Mus musculus Esrrb (Steroid hormone receptor ERR2)

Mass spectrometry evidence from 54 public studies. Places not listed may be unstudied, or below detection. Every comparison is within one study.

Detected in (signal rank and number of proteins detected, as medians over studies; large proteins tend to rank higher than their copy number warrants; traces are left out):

  pluripotent stem cells: no. 640 of 7000 (1 study)
  gastruloids: no. 820 of 5000 (1 study)
  embryonic stem cells: no. 1100 of 5000 (24 studies, middle half 760 to 1800)
  neural retina: no. 1500 of 6200 (2 studies, 1300 to 1800)
  rod photoreceptors: no. 670 of 1100 (1 study)
  retina: no. 1500 of 4500 (10 studies, middle half 740 to 1900)
  CGR8 cells: no. 2300 of 6000 (1 study)
  stomach: no. 4400 of 7700 (1 study)
  kidney: no. 4200 of 6700 (2 studies, 4100 to 4400)

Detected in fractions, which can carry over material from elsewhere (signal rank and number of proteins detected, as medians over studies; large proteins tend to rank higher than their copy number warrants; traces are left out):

  pluripotent stem cells, chromatin: no. 280 of 5600 (1 study)
  embryonic stem cells, chromatin: no. 300 of 3500 (5 studies, 150 to 560)
  embryonic stem cells, nucleus: no. 330 of 4200 (3 studies, 240 to 480)
  embryonic stem cells, nuclear extract: no. 330 of 3200 (2 studies, 210 to 450)
  retina outer nuclear layer, outer nuclear layer: no. 580 of 3200 (1 study)
  embryonic stem cells, mitotic chromosomes: no. 640 of 3100 (1 study)
  cortical neurons, membranes: no. 620 of 2100 (1 study)
  early differentiated embryonic stem cells, chromatin: no. 910 of 4200 (1 study)

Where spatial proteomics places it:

  nuclear chromatin: E14TG2a cells
  chromatin: E14TG2a cells

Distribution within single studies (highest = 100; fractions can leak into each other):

  retina 100, rod photoreceptors 39

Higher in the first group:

  8-cell embryo vs 4-cell embryo, in mouse oocytes and preimplantation embryos: quantified only in 8-cell (n=3)
  2i + LIF medium vs serum + LIF medium, in chromatin purified by SPACE from 46C mouse embryonic stem cells: 1.6-fold (n=2)

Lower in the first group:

  24 h of epiblast-like cell induction vs untreated, in mouse embryonic stem cells (E14TG2a) differentiated towards epiblast-like cells: 3.1-fold (n=4)
  48 h of epiblast-like cell induction vs untreated, in mouse embryonic stem cells (E14TG2a) differentiated towards epiblast-like cells: 38-fold (n=4)
  72 h of epiblast-like cell induction vs untreated, in mouse embryonic stem cells (E14TG2a) differentiated towards epiblast-like cells: 86-fold (n=4)
  serum/LIF steady state vs 2iL ground state, in mouse E14Tg2a embryonic stem cells: 1.6-fold (n=3)
  epiblast-like stem cells (72 h) vs 2iL ground state, in mouse E14Tg2a embryonic stem cells: 3.5-fold (n=3)
  2iL to serum/LIF for 1 day vs 2iL, in mouse E14Tg2a embryonic stem cells: 1.8-fold (n=3)
  2iL to serum/LIF for 3 days vs 2iL, in mouse E14Tg2a embryonic stem cells: 2.3-fold (n=3)
  2iL to serum/LIF for 7 days vs 2iL, in mouse E14Tg2a embryonic stem cells: 1.9-fold (n=3)
  epiblast-like cells (48 h differentiation) vs naive embryonic stem cells, both wild type, in epiblast-like cells differentiated for 48 h from mouse J1 embryonic stem cells vs naive mouse J1 embryonic stem cells cultured in 2i/LIF: 11-fold (n=3)
  48 h vs 0 h, in mouse embryonic stem cell-derived gastruloids: 5-fold (n=3)
  72 h vs 0 h, in mouse embryonic stem cell-derived gastruloids: 97-fold (n=3)
  96 h vs 0 h, in mouse embryonic stem cell-derived gastruloids: 120-fold (n=3)
  120 h vs 0 h, in mouse embryonic stem cell-derived gastruloids: quantified only in 0 h (n=3)
  Rho P23H/WT retinitis pigmentosa model vs wild type, in retinas of adult C57BL/6J mice: 1.7-fold (n=8)

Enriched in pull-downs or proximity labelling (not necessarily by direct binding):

  Morc3-3xFLAG pull-down vs untagged control pull-down, in anti-FLAG pull-downs from crosslinked chromatin of mouse embryonic stem cells: quantified only in Morc3-FLAG (n=3)
  wild-type Morc3-3xFLAG rescue pull-down vs untagged control pull-down, in anti-FLAG pull-downs from crosslinked chromatin of mouse embryonic stem cells: quantified only in Morc3 wt rescue (n=3)
  TET1 pull-down from wild-type cells vs Tet1 knockout cells, in anti-TET1 ChIP-MS pull-downs from mouse embryonic stem cells grown in serum plus LIF: quantified only in wild type (n=3)
  anti-ESRRB IP vs control antibody IP, asynchronous cells, in control-antibody and anti-ESRRB chromatin immunoprecipitates from crosslinked mouse E14 embryonic stem cells: 540-fold (n=3)

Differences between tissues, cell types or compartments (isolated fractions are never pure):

  nuclear extract vs cytosolic fraction, in fractions of E14 mouse embryonic stem cells: 51-fold higher (n=2)
  outer nuclear layer vs photoreceptor segments, in control mice, in Mus musculus: 1.9-fold higher (n=6)

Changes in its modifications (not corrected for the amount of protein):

  S10 phosphorylation (Q61539): 72 h of epiblast-like cell induction vs untreated, in mouse embryonic stem cells (E14TG2a) differentiated towards epiblast-like cells: quantified only in 0 min (n=4)
  S11 phosphorylation (Q61539): 72 h of epiblast-like cell induction vs untreated, in mouse embryonic stem cells (E14TG2a) differentiated towards epiblast-like cells: quantified only in 0 min (n=4)
  S14 phosphorylation (Q61539): 72 h of epiblast-like cell induction vs untreated, in mouse embryonic stem cells (E14TG2a) differentiated towards epiblast-like cells: quantified only in 0 min (n=4)
  S191 phosphorylation (Q61539): 5 min of epiblast-like cell induction vs untreated, in mouse embryonic stem cells (E14TG2a) differentiated towards epiblast-like cells: 21-fold higher (n=4)
  S191 phosphorylation (Q61539): 30 min of epiblast-like cell induction vs untreated, in mouse embryonic stem cells (E14TG2a) differentiated towards epiblast-like cells: 9.7-fold higher (n=4)
  S191 phosphorylation (Q61539): 1 h of epiblast-like cell induction vs untreated, in mouse embryonic stem cells (E14TG2a) differentiated towards epiblast-like cells: 5.1-fold higher (n=4)
  S202 phosphorylation (Q61539): 5 min of epiblast-like cell induction vs untreated, in mouse embryonic stem cells (E14TG2a) differentiated towards epiblast-like cells: 7-fold higher (n=4)
  S202 phosphorylation (Q61539): 30 min of epiblast-like cell induction vs untreated, in mouse embryonic stem cells (E14TG2a) differentiated towards epiblast-like cells: 5.6-fold higher (n=4)
  S202 phosphorylation (Q61539): 72 h of epiblast-like cell induction vs untreated, in mouse embryonic stem cells (E14TG2a) differentiated towards epiblast-like cells: quantified only in 0 min (n=4)